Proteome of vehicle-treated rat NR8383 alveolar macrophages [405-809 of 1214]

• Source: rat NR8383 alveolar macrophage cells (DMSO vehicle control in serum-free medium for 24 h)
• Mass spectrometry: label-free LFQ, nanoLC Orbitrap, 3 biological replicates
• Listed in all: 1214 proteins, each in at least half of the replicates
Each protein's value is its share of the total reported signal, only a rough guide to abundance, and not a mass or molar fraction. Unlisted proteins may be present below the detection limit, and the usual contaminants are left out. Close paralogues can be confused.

rank	symbol	share (%)	detected in
405	Uso1	0.041	3/3
406	Gphn	0.041	3/3
407	Acat1	0.041	3/3
408	Rps19	0.041	3/3
409	Psmc4	0.041	3/3
410	Canx	0.04	3/3
411	Scarb2	0.04	3/3
412	Gdf15	0.04	3/3
413	Arpc5	0.04	3/3
414	Rpl27a	0.039	3/3
415	Raf1	0.039	3/3
416	Akr7a2	0.038	3/3
417	Efhd2	0.038	3/3
418	Ube2n	0.038	3/3
419	Ube2z	0.038	3/3
420	Acsl1	0.038	3/3
421	Nsf	0.037	3/3
422	Fh	0.037	3/3
423	Bcat2	0.037	3/3
424	Rpl10a	0.037	3/3
425	Mt-co2	0.037	2/3
426	Atp6v1c1	0.037	3/3
427	Nln	0.036	3/3
428	Septin11	0.036	3/3
429	Tubb2a	0.036	3/3
430	Rpl27	0.036	3/3
431	Ap2b1	0.036	3/3
432	Sfxn3	0.036	3/3
433	Mical1	0.036	3/3
434	Hnrnpa1	0.036	3/3
435	Bid	0.036	3/3
436	H1-4	0.035	3/3
437	Sgpl1	0.035	3/3
438	Set	0.035	3/3
439	Sacm1l	0.035	3/3
440	Ap1m1	0.035	3/3
441	Etf1	0.035	3/3
442	Ppp1ca	0.035	3/3
443	Hspe1	0.034	3/3
444	Slc11a1	0.034	3/3
445	Emd	0.034	3/3
446	Gdi1	0.034	3/3
447	Idh3B	0.034	3/3
448	Calu	0.034	3/3
449	Sec22b	0.034	3/3
450	Mlec	0.034	3/3
451	Uggt1	0.034	3/3
452	Psma3	0.034	3/3
453	Lpcat3	0.033	3/3
454	Ywhah	0.033	3/3
455	Bcat1	0.033	3/3
456	Stat5a	0.033	3/3
457	Rpn2	0.033	3/3
458	Nos2	0.033	3/3
459	Psmb9	0.033	3/3
460	Farsa	0.033	3/3
461	Atl3	0.032	3/3
462	Pacsin2	0.032	3/3
463	Nherf1	0.032	3/3
464	Inpp5d	0.032	3/3
465	Dnm1l	0.032	3/3
466	Wipf1	0.032	3/3
467	Rps27l/Rps27	0.032	3/3
468	Impdh2	0.032	3/3
469	Gss	0.031	3/3
470	Apeh	0.031	3/3
471	Samm50	0.031	3/3
472	Mapre1	0.031	3/3
473	Septin9	0.031	3/3
474	P2rx4	0.031	3/3
475	Pafah1b2	0.031	3/3
476	Cycs	0.031	3/3
477	Fkbp4	0.03	3/3
478	Ilk	0.03	3/3
479	Psma6	0.03	3/3
480	Aga	0.03	3/3
481	Ptges3	0.03	2/3
482	Rpl6	0.03	3/3
483	Stxbp2	0.03	3/3
484	Nploc4	0.03	3/3
485	RT1-Aw2	0.03	3/3
486	Jpt1	0.03	3/3
487	Pdlim4	0.03	3/3
488	Vdac2	0.03	3/3
489	Psmd13	0.03	3/3
490	Pitpna	0.03	3/3
491	Dad1	0.029	3/3
492	Vps26a	0.029	3/3
493	Chp1	0.029	3/3
494	Rpl24	0.029	3/3
495	Stk10	0.029	3/3
496	Tpp2	0.029	3/3
497	Lgals3bp	0.028	3/3
498	Uqcrc2	0.028	3/3
499	Rps10	0.028	3/3
500	Mpp2	0.028	3/3
501	Ube2v2	0.028	2/3
502	Eno2	0.028	3/3
503	Fubp1	0.028	3/3
504	Ppp3cb	0.028	2/3
505	Alox5	0.028	3/3
506	Capza1	0.027	3/3
507	Rpl23a	0.027	3/3
508	Atxn10	0.027	3/3
509	Acot2/Acot1	0.027	3/3
510	Atp5f1c	0.027	3/3
511	Rpl14	0.027	3/3
512	Cox4i1	0.027	3/3
513	Acp1	0.027	3/3
514	Rps12	0.027	3/3
515	Icam1	0.027	3/3
516	Fam162a	0.026	3/3
517	Flnc	0.026	3/3
518	Glrx3	0.026	3/3
519	Rbbp7	0.026	3/3
520	Clta	0.026	3/3
521	Mat2b	0.026	3/3
522	Slc25a11	0.026	3/3
523	Thop1	0.026	3/3
524	Abhd14b	0.025	3/3
525	Plaa	0.025	3/3
526	Stx7	0.025	3/3
527	Hsph1	0.025	3/3
528	Asah1	0.025	3/3
529	Paics	0.025	3/3
530	Rap1b	0.025	3/3
531	Trim28	0.025	3/3
532	Atp5pd	0.025	3/3
533	Aarsd1	0.024	3/3
534	Sec13	0.024	3/3
535	Rnpep	0.024	3/3
536	Plcg2	0.024	3/3
537	Twf1	0.024	3/3
538	Ssr4	0.024	3/3
539	Atp5po	0.024	3/3
540	Snrpb/Snrpn	0.024	3/3
541	Acads	0.024	3/3
542	Nucb2	0.024	3/3
543	Erp29	0.024	3/3
544	Slc2a1	0.023	3/3
545	Erap1	0.023	3/3
546	Il1rn	0.023	3/3
547	Aldh3b1	0.023	3/3
548	Bsg	0.023	3/3
549	Ncl	0.023	3/3
550	Rps13	0.023	3/3
551	Eif3e	0.023	3/3
552	Atad3a	0.023	3/3
553	Prep	0.023	3/3
554	Akr1b1	0.023	3/3
555	Tep1	0.023	3/3
556	Echdc1	0.023	3/3
557	Ubqln1	0.023	3/3
558	Plcb3	0.023	3/3
559	Agt	0.023	3/3
560	Cybc1	0.023	3/3
561	Ddx1	0.023	3/3
562	Gsto1	0.022	3/3
563	Nit2	0.022	3/3
564	Dpp7	0.022	3/3
565	Pgrmc2	0.022	3/3
566	Prpf19	0.022	3/3
567	Psmb3	0.022	3/3
568	Rab21	0.022	3/3
569	Atp6v1f	0.022	3/3
570	Ehd3	0.022	3/3
571	Asl	0.021	3/3
572	Ripk3	0.021	3/3
573	Lyn	0.021	3/3
574	Aimp2	0.021	3/3
575	Ppib	0.021	3/3
576	Fam136a	0.021	3/3
577	Degs1	0.021	3/3
578	Dld	0.021	2/3
579	Pcca	0.021	3/3
580	Ufd1	0.021	3/3
581	Nmt1	0.021	3/3
582	Kif5b	0.021	3/3
583	Stx12	0.021	3/3
584	Cyb5r3	0.021	3/3
585	Acad11	0.021	3/3
586	Ap3m1	0.021	3/3
587	Lmnb1	0.021	3/3
588	St13	0.021	3/3
589	Rps24	0.021	3/3
590	Nceh1	0.02	3/3
591	Psmb2	0.02	3/3
592	Hexa	0.02	3/3
593	Gsr	0.02	3/3
594	Edc4	0.02	3/3
595	Oas3	0.02	3/3
596	Preb	0.02	3/3
597	Lrrfip1	0.02	3/3
598	Ap2m1	0.02	3/3
599	Hint1	0.02	2/3
600	Gmps	0.02	3/3
601	Prkaa1	0.02	3/3
602	Dnajb11	0.02	3/3
603	Trim3	0.02	3/3
604	Nlrx1	0.02	3/3
605	Htt	0.02	3/3
606	Chd5	0.02	3/3
607	Git1	0.02	3/3
608	Map4	0.02	3/3
609	Cmpk1	0.02	3/3
610	Pcyox1	0.02	3/3
611	Crk	0.02	3/3
612	Ruvbl1	0.02	3/3
613	Psma7	0.019	3/3
614	Atp5mg	0.019	3/3
615	Ptpn1	0.019	3/3
616	Eif4a3	0.019	3/3
617	Gclc	0.019	3/3
618	Camk2d	0.019	3/3
619	Rpl21	0.019	3/3
620	Hsd11b1	0.019	3/3
621	Plek	0.019	3/3
622	Pdxk	0.019	3/3
623	Gmppa	0.019	3/3
624	Vamp3	0.019	3/3
625	Pdia4	0.019	3/3
626	Fbl	0.019	2/3
627	Hsd17b12	0.019	3/3
628	Vapa	0.019	3/3
629	Ctbs	0.019	3/3
630	Phyhd1	0.019	3/3
631	Ptpn23	0.019	3/3
632	Vav1	0.019	3/3
633	Gipc1	0.019	2/3
634	Rps15a	0.018	2/3
635	Acp2	0.018	3/3
636	Ctbp1	0.018	3/3
637	Mtpn	0.018	3/3
638	Eif2b5	0.018	3/3
639	Galns	0.018	3/3
640	Sirt2	0.018	3/3
641	Hsd17b11	0.018	3/3
642	Rps18	0.018	2/3
643	Dynlrb1	0.018	2/3
644	Capns1	0.018	2/3
645	Pon2	0.018	3/3
646	Slc25a3	0.018	3/3
647	Kidins220	0.018	3/3
648	Sqstm1	0.018	3/3
649	Usp15	0.018	3/3
650	Aldh3a2	0.018	3/3
651	Me1	0.018	3/3
652	Rbm47	0.018	3/3
653	Mapk1	0.018	3/3
654	Myg1	0.018	3/3
655	Dlat	0.018	3/3
656	Abhd16a	0.017	3/3
657	Rps21	0.017	3/3
658	Map2k1	0.017	3/3
659	Eif5b	0.017	3/3
660	Ahcyl1	0.017	3/3
661	Stoml2	0.017	3/3
662	Timm8a	0.017	3/3
663	Caprin1	0.017	3/3
664	Copg1	0.017	3/3
665	Sub1	0.017	3/3
666	Hyou1	0.017	3/3
667	Rpl38	0.017	3/3
668	Memo1	0.017	3/3
669	Etfdh	0.017	3/3
670	Park7	0.017	2/3
671	Pycr3	0.017	3/3
672	Rab35	0.017	3/3
673	Clic4	0.017	3/3
674	Srprb	0.017	3/3
675	Cyb5b	0.017	3/3
676	Celf2	0.017	3/3
677	Oasl	0.017	3/3
678	Amdhd2	0.017	3/3
679	Ppp2r2a/Ppp2r2d	0.016	3/3
680	Eif3g	0.016	3/3
681	Ppp1r7	0.016	3/3
682	Atg7	0.016	3/3
683	Fxr1	0.016	3/3
684	Nucb1	0.016	3/3
685	Csnk2a1	0.016	3/3
686	Tubb3	0.016	3/3
687	Aldh1l1	0.016	3/3
688	Prmt1	0.016	3/3
689	Commd3	0.016	3/3
690	Aldh7a1	0.016	3/3
691	Idh3g	0.016	3/3
692	Timm13	0.015	3/3
693	Rad23b	0.015	3/3
694	Alcam	0.015	3/3
695	Pkn1	0.015	3/3
696	Mybbp1a	0.015	3/3
697	Arf1/Arf3/Arf2	0.015	3/3
698	Tmed10	0.015	3/3
699	Pdlim7	0.015	3/3
700	Rpl23	0.015	3/3
701	Ldhb	0.015	3/3
702	Exoc3	0.015	3/3
703	Pip4k2a	0.015	3/3
704	Coro1a	0.015	3/3
705	Arfip1	0.015	3/3
706	Spr	0.015	3/3
707	Prkar2b	0.015	3/3
708	Nfs1	0.015	3/3
709	Trappc3	0.015	3/3
710	Ddx46	0.015	3/3
711	Flot1	0.015	3/3
712	Arhgap17	0.015	3/3
713	Rtcb	0.015	3/3
714	Chkb	0.015	3/3
715	Ehd1	0.015	3/3
716	Xdh	0.015	3/3
717	Blmh	0.015	3/3
718	Casp1	0.015	3/3
719	Plod3	0.015	3/3
720	Atp5me	0.014	2/3
721	Aldh4a1	0.014	3/3
722	Cnbp	0.014	3/3
723	Apex1	0.014	3/3
724	Strn	0.014	3/3
725	Txnl1	0.014	3/3
726	Taok3	0.014	3/3
727	Mccc2	0.014	3/3
728	Ddt	0.014	3/3
729	Dab2	0.014	3/3
730	Rpl26	0.014	2/3
731	Tm9sf2	0.014	3/3
732	Vps35l	0.014	3/3
733	Rpl15	0.014	3/3
734	Chchd6	0.014	3/3
735	Mpst	0.014	3/3
736	Ermp1	0.014	3/3
737	Ufl1	0.014	3/3
738	Srsf2	0.014	3/3
739	Ccdc47	0.014	3/3
740	Rab18	0.014	3/3
741	Glo1	0.014	3/3
742	Uba5	0.014	3/3
743	Acadvl	0.014	3/3
744	Atp5pf	0.014	3/3
745	Clip2	0.014	3/3
746	Ubxn1	0.014	3/3
747	Prrc2a	0.014	3/3
748	Gys1	0.014	3/3
749	Pdlim5	0.014	3/3
750	Prps1/Prps2	0.013	2/3
751	Lman1	0.013	2/3
752	Pura	0.013	3/3
753	Card9	0.013	3/3
754	Acsf2	0.013	3/3
755	Slc4a2	0.013	3/3
756	Vac14	0.013	3/3
757	Pi4k2a	0.013	3/3
758	Ptpn7	0.013	3/3
759	Mgst1	0.013	2/3
760	Ptpre	0.013	3/3
761	Adk	0.013	3/3
762	Septin8	0.013	3/3
763	Snx5	0.013	3/3
764	Arg1	0.013	3/3
765	Vdac3	0.013	3/3
766	Xpo1	0.013	3/3
767	Acsl5	0.013	3/3
768	Ppip5k1	0.013	3/3
769	Hnrnph1	0.013	3/3
770	Wdr81	0.013	3/3
771	Nit1	0.013	3/3
772	Bckdha	0.013	3/3
773	Hnrnpl	0.013	3/3
774	Emc2	0.012	3/3
775	Psmd9	0.012	3/3
776	Acadm	0.012	2/3
777	Thrap3	0.012	3/3
778	Eif2ak2	0.012	3/3
779	Septin7	0.012	3/3
780	Pdk1	0.012	3/3
781	Plcd1	0.012	3/3
782	Pla2g15	0.012	3/3
783	Mmp12	0.012	3/3
784	Lbr	0.012	3/3
785	Ampd2	0.012	3/3
786	Gnas	0.012	3/3
787	Vps4a	0.012	3/3
788	Arcn1	0.012	3/3
789	Actr1a	0.012	3/3
790	Skp1	0.012	3/3
791	Ptbp1	0.012	3/3
792	Nop58	0.012	3/3
793	Dnaja1	0.012	3/3
794	Pycr2	0.012	3/3
795	Tomm34	0.012	3/3
796	B0BNC9	0.012	3/3
797	Sarnp	0.012	3/3
798	Pmpca	0.012	3/3
799	Ap1b1	0.012	3/3
800	Glg1	0.012	3/3
801	Aldh6a1	0.012	3/3
802	Tollip	0.012	3/3
803	Rilpl2/Rilpl1	0.012	3/3
804	Gna13	0.012	3/3
805	Syk	0.012	3/3
806	Abcf1	0.012	3/3
807	Nr3c1	0.012	3/3
808	Tmem43	0.012	3/3
809	Oxct1	0.011	2/3